Mus musculus Xylt2 Xylosyltransferase 2 [Q9EPL0]

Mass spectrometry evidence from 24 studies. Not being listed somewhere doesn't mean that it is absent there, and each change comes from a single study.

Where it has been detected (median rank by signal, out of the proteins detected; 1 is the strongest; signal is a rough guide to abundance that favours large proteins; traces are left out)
- bone marrow-derived macrophages  #3300 of 6400 (4 studies, 2700 to 4000)
- blood myeloid cells  #3200 of 6000 (1 study)
- preosteoclasts  #3500 of 5600 (1 study)
- BV-2 cells  #4500 of 8100 (1 study)
- spinal cord stem cell cultures  #4600 of 7700 (1 study)
- fibroblasts  #5000 of 7900 (1 study)
- Hepa 1-6 cells  #5100 of 7800 (1 study)
- dorsal root ganglion  #5200 of 7600 (2 studies, 3600 to 6800)
- visceral adipose tissue  #5700 of 8700 (1 study)
- subcutaneous adipose tissue  #5700 of 8700 (1 study)
- hepatoma cells  #5700 of 8600 (1 study)
- embryonic fibroblasts  #5800 of 8800 (1 study)
- cortical neurons  #6000 of 8600 (1 study)

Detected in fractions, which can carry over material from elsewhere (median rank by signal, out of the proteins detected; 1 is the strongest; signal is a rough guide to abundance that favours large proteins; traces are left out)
- lung, extracellular vesicles  #780 of 2600 (1 study)

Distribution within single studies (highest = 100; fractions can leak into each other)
- fractions of 4T1 cells: motile vesicles 100, 2800 g pellet 42, small extracellular vesicles 23, blebbisomes 17, down to large extracellular vesicles 12

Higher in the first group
- Compound 27 Elovl1 inhibitor (5 days) vs vehicle, in cytoplasmic fraction of bone marrow cells from INR leukemic mice co-cultured with bone marrow endothelial cells: 1.9× (n=3)
- pexidartinib (PLX3397) microglia depletion vs untreated control, in cerebrospinal fluid of 3-month-old C57BL/6J mice: 1.8× (n=9)
- LPS (24 h) vs untreated, in wild type cells, in immortalized adult-derived mouse microglial (IMG) cells: 1.8× (n=3)
- Neisseria OMVs (50 µg/mL, 24 h) vs PBS, in mouse macrophages in culture: 1.6× (n=3)
- hypoxia vs normoxia, wild type, in murine T cells: 2.2× (n=4)

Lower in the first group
- LPS plus dexamethasone vs LPS alone (24 h), in bone marrow-derived macrophages differentiated in vitro with M-CSF from C57BL/6J mice: 2× (n=4)
- Kdm5b knockout pool vs wild type, both with LPS for 24 h, in immortalized adult-derived mouse microglial (IMG) cells: 1.7× (n=3)
- low arginine vs normal arginine medium, both with GCN2iB, in mouse MBEC4 brain microvascular endothelial cells: 1.7× (n=3)

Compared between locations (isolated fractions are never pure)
- MoVes vs small EVs, in extracellular vesicles from mouse 4T1 breast cancer cells: 4.3× higher (n=3)
- MoVes vs large EVs, in extracellular vesicles from mouse 4T1 breast cancer cells: 7.1× higher (n=3)